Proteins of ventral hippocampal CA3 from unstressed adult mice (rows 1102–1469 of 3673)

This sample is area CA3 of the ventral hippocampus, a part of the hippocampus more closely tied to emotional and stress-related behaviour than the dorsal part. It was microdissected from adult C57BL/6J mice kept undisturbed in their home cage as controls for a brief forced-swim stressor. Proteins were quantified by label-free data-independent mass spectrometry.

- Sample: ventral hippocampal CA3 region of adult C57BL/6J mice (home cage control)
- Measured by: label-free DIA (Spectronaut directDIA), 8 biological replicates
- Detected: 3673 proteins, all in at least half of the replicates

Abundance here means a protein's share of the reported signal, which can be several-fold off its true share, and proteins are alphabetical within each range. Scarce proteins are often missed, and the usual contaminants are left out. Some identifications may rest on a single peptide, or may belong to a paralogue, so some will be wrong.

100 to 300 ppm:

| gene | description |
| --- | --- |
| Abi1 | Abl interactor 1 |
| Acadm | Medium-chain specific acyl-CoA dehydrogenase, mitochondrial |
| Acat2 | Acetyl-CoA acetyltransferase, cytosolic |
| Acyp1 | Acylphosphatase-1 |
| Adgrl1 | Adhesion G protein-coupled receptor L1 |
| Akr7a2 | Aflatoxin B1 aldehyde reductase member 2 |
| Alg2 | Alpha-1,3/1,6-mannosyltransferase ALG2 |
| Ank3 | Ankyrin-3 |
| Anp32a | Acidic leucine-rich nuclear phosphoprotein 32 family member A |
| Apmap | Adipocyte plasma membrane-associated protein |
| Appl1 | DCC-interacting protein 13-alpha |
| Aqp4 | Aquaporin-4 |
| Arfgap1 | ADP-ribosylation factor GTPase-activating protein 1 |
| Arhgef2 | Rho guanine nucleotide exchange factor 2 |
| Arpc5 | Actin-related protein 2/3 complex subunit 5 |
| Arsb | Arylsulfatase B |
| Ass1 | Argininosuccinate synthase |
| Camkk1 | Calcium/calmodulin-dependent protein kinase kinase 1 |
| Chmp4b | Charged multivesicular body protein 4b |
| Ckap5 | Cytoskeleton-associated protein 5 |
| Cnksr2 | Connector enhancer of kinase suppressor of ras 2 |
| Cnn3 | Calponin-3 |
| Cntnap2 | Contactin-associated protein-like 2 |
| Coasy | Bifunctional coenzyme A synthase |
| Copa | Coatomer subunit alpha |
| Cops3 | COP9 signalosome complex subunit 3 |
| Cops4 | COP9 signalosome complex subunit 4 |
| Cops7a | COP9 signalosome complex subunit 7a |
| Csde1 | Cold shock domain-containing protein E1 |
| Ctbp1 | C-terminal-binding protein 1 |
| Ctsb | Cathepsin B |
| Cttnbp2 | Cortactin-binding protein 2 |
| Cyb5r1 | NADH-cytochrome b5 reductase 1 |
| Dclk2 | Serine/threonine-protein kinase DCLK2 |
| Dhrs1 | Dehydrogenase/reductase SDR family member 1 |
| Dnaja1 | DnaJ homolog subfamily A member 1 |
| Dtd1 | D-aminoacyl-tRNA deacylase 1 |
| Efr3b | Protein EFR3 homolog B |
| Ehd1 | EH domain-containing protein 1 |
| Eif3a | Eukaryotic translation initiation factor 3 subunit A |
| Eif4e | Eukaryotic translation initiation factor 4E |
| Elfn2 | Protein phosphatase 1 regulatory subunit 29 |
| Elmo2 | Engulfment and cell motility protein 2 |
| Enoph1 | Enolase-phosphatase E1 |
| Epb41l2 | Band 4.1-like protein 2 |
| Ephx2 | Bifunctional epoxide hydrolase 2 |
| Epn2 | Epsin-2 |
| Exoc8 | Exocyst complex component 8 |
| Fkbp3 | Peptidyl-prolyl cis-trans isomerase FKBP3 |
| Flot2 | Flotillin-2 |
| Fxyd7 | FXYD domain-containing ion transport regulator 7 |
| Gabra5 | Gamma-aminobutyric acid receptor subunit alpha-5 |
| Gad2 | Glutamate decarboxylase 2 |
| Gart | Trifunctional purine biosynthetic protein adenosine-3 |
| Gclc | Glutamate--cysteine ligase catalytic subunit |
| Glrx3 | Glutaredoxin-3 |
| Glrx5 | Glutaredoxin-related protein 5, mitochondrial |
| Gmps | GMP synthase [glutamine-hydrolyzing] |
| Gnb5 | Guanine nucleotide-binding protein subunit beta-5 |
| Gpc1 | Glypican-1 |
| Guk1 | Guanylate kinase |
| H1-5 | Histone H1.5 |
| Hacd3 | Very-long-chain (3R)-3-hydroxyacyl-CoA dehydratase 3 |
| Hepacam | Hepatic and glial cell adhesion molecule |
| Hmgcs1 | Hydroxymethylglutaryl-CoA synthase, cytoplasmic |
| Hnrnph1 | Heterogeneous nuclear ribonucleoprotein H |
| Homer3 | Homer protein homolog 3 |
| Hsd17b8 | (3R)-3-hydroxyacyl-CoA dehydrogenase |
| Iars1 | Isoleucine--tRNA ligase, cytoplasmic |
| Ilf3 | Interleukin enhancer-binding factor 3 |
| Inpp1 | Inositol polyphosphate 1-phosphatase |
| Isoc2a | Isochorismatase domain-containing protein 2A |
| Isyna1 | Inositol-3-phosphate synthase 1 |
| Kars1 | Lysine--tRNA ligase |
| Kctd12 | BTB/POZ domain-containing protein KCTD12 |
| Kif5c | Kinesin heavy chain isoform 5C |
| Ksr1 | Kinase suppressor of Ras 1 |
| L2hgdh | L-2-hydroxyglutarate dehydrogenase, mitochondrial |
| Lgalsl | Galectin-related protein |
| Lmna | Prelamin-A/C |
| Lrp1 | Prolow-density lipoprotein receptor-related protein 1 |
| Lrrc47 | Leucine-rich repeat-containing protein 47 |
| Macroh2a1 | Core histone macro-H2A.1 |
| Map1s | Microtubule-associated protein 1S |
| Map2k4 | Dual specificity mitogen-activated protein kinase kinase 4 |
| Mapre2 | Microtubule-associated protein RP/EB family member 2 |
| Mff | Mitochondrial fission factor |
| Mfn2 | Mitofusin-2 |
| Mobp | Myelin-associated oligodendrocyte basic protein |
| Mpi | Mannose-6-phosphate isomerase |
| Mtcl3 | Microtubule cross-linking factor 3 |
| Mtfp1 | Mitochondrial fission process protein 1 |
| Mtmr2 | Phosphatidylinositol-3,5-bisphosphate 3-phosphatase MTMR2 |
| Mtor | Serine/threonine-protein kinase mTOR |
| Ncam2 | Neural cell adhesion molecule 2 |
| Ndufa11 | NADH dehydrogenase [ubiquinone] 1 alpha subcomplex subunit 11 |
| Ndufs5 | NADH dehydrogenase [ubiquinone] iron-sulfur protein 5 |
| Nfu1 | NFU1 iron-sulfur cluster scaffold homolog, mitochondrial |
| Nlgn3 | Neuroligin-3 |
| Nrxn1 | Neurexin-1 |
| Nudc | Nuclear migration protein nudC |
| Ociad2 | OCIA domain-containing protein 2 |
| Otud6b | Deubiquitinase OTUD6B |
| Pakap | PALM2-AKAP2 fusion protein |
| Pclo | Protein piccolo |
| Pcyox1 | Prenylcysteine oxidase 1 |
| Pdcd6ip | Programmed cell death 6-interacting protein |
| Pde2a | cGMP-dependent 3',5'-cyclic phosphodiesterase |
| Pex5l | PEX5-related protein |
| Plxna4 | Plexin-A4 |
| Ppa2 | Inorganic pyrophosphatase 2, mitochondrial |
| Ppfia3 | Liprin-alpha-3 |
| Praf2 | PRA1 family protein 2 |
| Prkar2b | cAMP-dependent protein kinase type II-beta regulatory subunit |
| Prkca | Protein kinase C alpha type |
| Prmt1 | Protein arginine N-methyltransferase 1 |
| Prpsap2 | Phosphoribosyl pyrophosphate synthase-associated protein 2 |
| Psmd11 | 26S proteasome non-ATPase regulatory subunit 11 |
| Psmd13 | 26S proteasome non-ATPase regulatory subunit 13 |
| Psmd14 | 26S proteasome non-ATPase regulatory subunit 14 |
| Psmd4 | 26S proteasome non-ATPase regulatory subunit 4 |
| Psmd5 | 26S proteasome non-ATPase regulatory subunit 5 |
| Psph | Phosphoserine phosphatase |
| Ptbp2 | Polypyrimidine tract-binding protein 2 |
| Ptprd | Receptor-type tyrosine-protein phosphatase delta |
| Rab21 | Ras-related protein Rab-21 |
| Rab5b | Ras-related protein Rab-5B |
| Rab8b | Ras-related protein Rab-8B |
| Rgs14 | Regulator of G-protein signaling 14 |
| Rgs7 | Regulator of G-protein signaling 7 |
| Rheb | GTP-binding protein Rheb |
| Rims1 | Regulating synaptic membrane exocytosis protein 1 |
| Rnf14 | E3 ubiquitin-protein ligase RNF14 |
| Rpl26 | Large ribosomal subunit protein uL24 |
| Rpl31 | Large ribosomal subunit protein eL31 |
| Rpl32 | Large ribosomal subunit protein eL32 |
| Rpl35a | Large ribosomal subunit protein eL33 |
| Rpl38 | Large ribosomal subunit protein eL38 |
| Rps7 | Small ribosomal subunit protein eS7 |
| Ruvbl2 | RuvB-like 2 |
| Scai | Protein SCAI |
| Scp2 | Sterol carrier protein 2 |
| Sdhc | Succinate dehydrogenase cytochrome b560 subunit, mitochondrial |
| Sh3bgrl3 | SH3 domain-binding glutamic acid-rich-like protein 3 |
| Sh3gl2 | Endophilin-A1 |
| Sik3 | Serine/threonine-protein kinase SIK3 |
| Slc12a2 | Solute carrier family 12 member 2 |
| Slc1a4 | Neutral amino acid transporter A |
| Slc7a5 | Large neutral amino acids transporter small subunit 1 |
| Snrpd2 | Small nuclear ribonucleoprotein Sm D2 |
| Snx27 | Sorting nexin-27 |
| Srsf2 | Serine/arginine-rich splicing factor 2 |
| Stk39 | STE20/SPS1-related proline-alanine-rich protein kinase |
| Sub1 | Activated RNA polymerase II transcriptional coactivator p15 |
| Tars1 | Threonine--tRNA ligase 1, cytoplasmic |
| Tbc1d24 | TBC1 domain family member 24 |
| Tbcb | Tubulin-folding cofactor B |
| Tf | Serotransferrin |
| Timm50 | Mitochondrial import inner membrane translocase subunit TIM50 |
| Tln2 | Talin-2 |
| Tmem30a | Cell cycle control protein 50A |
| Tmem65 | Transmembrane protein 65 |
| Trim2 | Tripartite motif-containing protein 2 |
| Uso1 | General vesicular transport factor p115 |
| Usp14 | Ubiquitin carboxyl-terminal hydrolase 14 |
| Vars1 | Valine--tRNA ligase |
| Wdr13 | WD repeat-containing protein 13 |

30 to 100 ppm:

| gene name | protein |
| --- | --- |
| Abhd12 | Lysophosphatidylserine lipase ABHD12 |
| Ablim2 | Actin-binding LIM protein 2 |
| Acaa1a | 3-ketoacyl-CoA thiolase A, peroxisomal |
| Acad8 | Isobutyryl-CoA dehydrogenase, mitochondrial |
| Acad9 | Complex I assembly factor ACAD9, mitochondrial |
| Acadvl | Very long-chain specific acyl-CoA dehydrogenase, mitochondrial |
| Aco1 | Cytoplasmic aconitate hydratase |
| Actr1b | Beta-centractin |
| Adam22 | Disintegrin and metalloproteinase domain-containing protein 22 |
| Adam23 | Disintegrin and metalloproteinase domain-containing protein 23 |
| Adcy9 | Adenylate cyclase type 9 |
| Adprh | ADP-ribosylhydrolase ARH1 |
| Adss1 | Adenylosuccinate synthetase isozyme 1 |
| Ak2 | Adenylate kinase 2, mitochondrial |
| Aldh1b1 | Aldehyde dehydrogenase X, mitochondrial |
| Aldh4a1 | Delta-1-pyrroline-5-carboxylate dehydrogenase, mitochondrial |
| Ap1m1 | AP-1 complex subunit mu-1 |
| Ap3s1 | AP-3 complex subunit sigma-1 |
| App | Amyloid-beta precursor protein |
| Arcn1 | Coatomer subunit delta |
| Arf4 | ADP-ribosylation factor 4 |
| Astn1 | Astrotactin-1 |
| Atad1 | Outer mitochondrial transmembrane helix translocase |
| Atad3a | ATPase family AAA domain-containing protein 3A |
| Atp5pf | ATP synthase peripheral stalk subunit F6, mitochondrial |
| Atxn10 | Ataxin-10 |
| C1qb | Complement C1q subcomponent subunit B |
| Calb2 | Calretinin |
| Cask | Peripheral plasma membrane protein CASK |
| Cbr3 | Carbonyl reductase [NADPH] 3 |
| Ccny | Cyclin-Y |
| Cd82 | CD82 antigen |
| Cds2 | Phosphatidate cytidylyltransferase 2 |
| Cenpv | Centromere protein V |
| Chl1 | Neural cell adhesion molecule L1-like protein |
| Chordc1 | Cysteine and histidine-rich domain-containing protein 1 |
| Clybl | Citramalyl-CoA lyase, mitochondrial |
| Cntn2 | Contactin-2 |
| Copb2 | Coatomer subunit beta' |
| Cpne2 | Copine-2 |
| Ctnnd2 | Catenin delta-2 |
| Cul5 | Cullin-5 |
| Dbi | Acyl-CoA-binding protein |
| Dcaf7 | DDB1- and CUL4-associated factor 7 |
| Dctn5 | Dynactin subunit 5 |
| Ddx6 | Probable ATP-dependent RNA helicase DDX6 |
| Dlgap1 | Disks large-associated protein 1 |
| Dlgap3 | Disks large-associated protein 3 |
| Drg2 | Developmentally-regulated GTP-binding protein 2 |
| Dync1li2 | Cytoplasmic dynein 1 light intermediate chain 2 |
| Efhd2 | EF-hand domain-containing protein D2 |
| Ehd4 | EH domain-containing protein 4 |
| Eif3b | Eukaryotic translation initiation factor 3 subunit B |
| Eif4a1 | Eukaryotic initiation factor 4A-I |
| Eif4g2 | Eukaryotic translation initiation factor 4 gamma 2 |
| Eml2 | Echinoderm microtubule-associated protein-like 2 |
| Enpp6 | Glycerophosphocholine cholinephosphodiesterase ENPP6 |
| Ensa | Alpha-endosulfine |
| Etf1 | Eukaryotic peptide chain release factor subunit 1 |
| Ewsr1 | RNA-binding protein EWS |
| Exog | Nuclease EXOG, mitochondrial |
| Fah | Fumarylacetoacetase |
| Fam177a1 | Protein FAM177A1 |
| Fau | Ubiquitin-like FUBI-ribosomal protein eS30 fusion protein |
| Fhl1 | Four and a half LIM domains protein 1 |
| Fkbp4 | Peptidyl-prolyl cis-trans isomerase FKBP4 |
| G3bp2 | Ras GTPase-activating protein-binding protein 2 |
| Gabbr2 | Gamma-aminobutyric acid type B receptor subunit 2 |
| Gak | Cyclin-G-associated kinase |
| Gas7 | Growth arrest-specific protein 7 |
| Gatd1 | Glutamine amidotransferase-like class 1 domain-containing protein 1 |
| Gcdh | Glutaryl-CoA dehydrogenase, mitochondrial |
| Gmppb | Mannose-1-phosphate guanylyltransferase catalytic subunit beta |
| Gnai3 | Guanine nucleotide-binding protein G(i) subunit alpha-3 |
| Gng12 | Guanine nucleotide-binding protein G(I)/G(S)/G(O) subunit gamma-12 |
| Gng4 | Guanine nucleotide-binding protein G(I)/G(S)/G(O) subunit gamma-4 |
| Gnl1 | Guanine nucleotide-binding protein-like 1 |
| Gorasp2 | Golgi reassembly-stacking protein 2 |
| Grm5 | Metabotropic glutamate receptor 5 |
| Gsn | Gelsolin |
| Gss | Glutathione synthetase |
| Gyg1 | Glycogenin-1 |
| Hebp1 | Heme-binding protein 1 |
| Hibch | 3-hydroxyisobutyryl-CoA hydrolase, mitochondrial |
| Hmgb1 | High mobility group protein B1 |
| Hsd17b12 | Very-long-chain 3-oxoacyl-CoA reductase |
| Hsd17b4 | Peroxisomal multifunctional enzyme type 2 |
| Inpp4a | Inositol polyphosphate-4-phosphatase type I A |
| Ipo5 | Importin-5 |
| Kif21a | Kinesin-like protein KIF21A |
| Klc1 | Kinesin light chain 1 |
| Kras | GTPase KRas |
| L1cam | Neural cell adhesion molecule L1 |
| Lancl2 | LanC-like protein 2 |
| Lars1 | Leucine--tRNA ligase, cytoplasmic |
| Lin7c | Protein lin-7 homolog C |
| Lmnb1 | Lamin-B1 |
| Lrrc7 | Leucine-rich repeat-containing protein 7 |
| Lypla1 | Acyl-protein thioesterase 1 |
| Macrod1 | ADP-ribose glycohydrolase MACROD1 |
| Map6d1 | MAP6 domain-containing protein 1 |
| Map7d1 | MAP7 domain-containing protein 1 |
| Mars1 | Methionine--tRNA ligase, cytoplasmic |
| Mccc2 | Methylcrotonoyl-CoA carboxylase beta chain, mitochondrial |
| Micu3 | Calcium uptake protein 3, mitochondrial |
| Mink1 | Misshapen-like kinase 1 |
| Mlec | Malectin |
| Mpp1 | 55 kDa erythrocyte membrane protein |
| Msn | Moesin |
| Mtnd4 | NADH-ubiquinone oxidoreductase chain 4 |
| Mtpn | Myotrophin |
| Nagk | N-acetyl-D-glucosamine kinase |
| Nap1l1 | Nucleosome assembly protein 1-like 1 |
| Nap1l4 | Nucleosome assembly protein 1-like 4 |
| Ndufa3 | NADH dehydrogenase [ubiquinone] 1 alpha subcomplex subunit 3 |
| Nedd8 | Ubiquitin-like protein NEDD8 |
| Nfs1 | Cysteine desulfurase |
| Nif3l1 | NIF3-like protein 1 |
| Nit1 | Deaminated glutathione amidase |
| Nmt1 | Glycylpeptide N-tetradecanoyltransferase 1 |
| Nomo1 | BOS complex subunit NOMO1 |
| Nrxn3 | Neurexin-3 |
| Ntrk2 | BDNF/NT-3 growth factors receptor |
| Nudt21 | Cleavage and polyadenylation specificity factor subunit 5 |
| Oxsr1 | Serine/threonine-protein kinase OSR1 |
| Pacsin2 | Protein kinase C and casein kinase substrate in neurons protein 2 |
| Padi2 | Protein-arginine deiminase type-2 |
| Paics | Bifunctional phosphoribosylaminoimidazole carboxylase/phosphoribosylaminoimidazole succinocarboxamide synthetase |
| Paip1 | Polyadenylate-binding protein-interacting protein 1 |
| Pcbp2 | Poly(rC)-binding protein 2 |
| Pcp4 | Calmodulin regulator protein PCP4 |
| Pdcd5 | Programmed cell death protein 5 |
| Pdia4 | Protein disulfide-isomerase A4 |
| Pfas | Phosphoribosylformylglycinamidine synthase |
| Pfdn2 | Prefoldin subunit 2 |
| Plcl2 | Inactive phospholipase C-like protein 2 |
| Plcxd3 | PI-PLC X domain-containing protein 3 |
| Pls3 | Plastin-3 |
| Plxna1 | Plexin-A1 |
| Pnpo | Pyridoxine-5'-phosphate oxidase |
| Ppfia2 | Liprin-alpha-2 |
| Ppt1 | Palmitoyl-protein thioesterase 1 |
| Preb | Guanine nucleotide-exchange factor SEC12 |
| Psmd3 | 26S proteasome non-ATPase regulatory subunit 3 |
| Psmd6 | 26S proteasome non-ATPase regulatory subunit 6 |
| Psmd8 | 26S proteasome non-ATPase regulatory subunit 8 |
| Psmd9 | 26S proteasome non-ATPase regulatory subunit 9 |
| Pspc1 | Paraspeckle component 1 |
| Rab35 | Ras-related protein Rab-35 |
| Rab5c | Ras-related protein Rab-5C |
| Rad23b | UV excision repair protein RAD23 homolog B |
| Rdx | Radixin |
| Rimbp2 | RIMS-binding protein 2 |
| Rpl28 | Large ribosomal subunit protein eL28 |
| Rpn2 | Dolichyl-diphosphooligosaccharide--protein glycosyltransferase subunit 2 |
| Rps15 | Small ribosomal subunit protein uS19 |
| Rps21 | Small ribosomal subunit protein eS21 |
| Rps23 | Small ribosomal subunit protein uS12 |
| Ruvbl1 | RuvB-like 1 |
| S100a13 | Protein S100-A13 |
| Scn2b | Sodium channel regulatory subunit beta-2 |
| Sec14l2 | SEC14-like protein 2 |
| Serpinb6 | Serpin B6 |
| Setd7 | Histone-lysine N-methyltransferase SETD7 |
| Sf3b1 | Splicing factor 3B subunit 1 |
| Sh3bgrl | Adapter Sh3bgrl |
| Shank2 | SH3 and multiple ankyrin repeat domains protein 2 |
| Shisa7 | Protein shisa-7 |
| Slc25a18 | Mitochondrial glutamate carrier 2 |
| Slc6a7 | Sodium-dependent proline transporter |
| Smap2 | Stromal membrane-associated protein 2 |
| Smpd3 | Sphingomyelin phosphodiesterase 3 |
| Snrnp70 | U1 small nuclear ribonucleoprotein 70 kDa |
| Snrpf | Small nuclear ribonucleoprotein F |
| Snu13 | NHP2-like protein 1 |
| Snx1 | Sorting nexin-1 |
| Sord | Sorbitol dehydrogenase |
| Srgap3 | SLIT-ROBO Rho GTPase-activating protein 3 |
| Strap | Serine-threonine kinase receptor-associated protein |
| Tecpr1 | Tectonin beta-propeller repeat-containing protein 1 |
| Timm29 | Mitochondrial import inner membrane translocase subunit Tim29 |
| Tmem35a | Novel acetylcholine receptor chaperone |
| Tomm40 | Mitochondrial import receptor subunit TOM40 homolog |
| Tpp1 | Tripeptidyl-peptidase 1 |
| Tprg1l | Tumor protein p63-regulated gene 1-like protein |
| Trappc4 | Trafficking protein particle complex subunit 4 |
| Trappc5 | Trafficking protein particle complex subunit 5 |
| Trim28 | Transcription intermediary factor 1-beta |
| Tspan2 | Tetraspanin-2 |
| Tubal3 | Tubulin alpha chain-like 3 |
| Twf2 | Twinfilin-2 |
| Txnrd1 | Thioredoxin reductase 1, cytoplasmic |
| Ube2l3 | Ubiquitin-conjugating enzyme E2 L3 |
| Ubqln2 | Ubiquilin-2 |
| Ubxn6 | UBX domain-containing protein 6 |
| Vps26a | Vacuolar protein sorting-associated protein 26A |
| Vps45 | Vacuolar protein sorting-associated protein 45 |
| Vps4a | Vacuolar protein sorting-associated protein 4A |
| Vps51 | Vacuolar protein sorting-associated protein 51 homolog |
| Vwa5a | von Willebrand factor A domain-containing protein 5A |
| Wasf3 | Actin-binding protein WASF3 |